## Pseudomonas aeruginosa Probable oxidoreductase (PA1500)

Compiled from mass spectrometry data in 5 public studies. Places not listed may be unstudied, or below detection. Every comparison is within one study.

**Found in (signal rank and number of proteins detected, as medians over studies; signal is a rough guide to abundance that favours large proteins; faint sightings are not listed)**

- cultured cells: no. 2600 of 3900 (3 studies, 2400 to 2600)

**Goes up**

- hydrogen peroxide (2 h) vs untreated 2 h control, in Pseudomonas aeruginosa clinical isolate LESB58 grown in cation-adjusted Mueller-Hinton broth: 5.9x (n=4)

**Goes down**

- oxaborole-resistant mutant 11 vs wild type, in Pseudomonas aeruginosa cultured in LB medium to early stationary phase: 1.6x (n=4)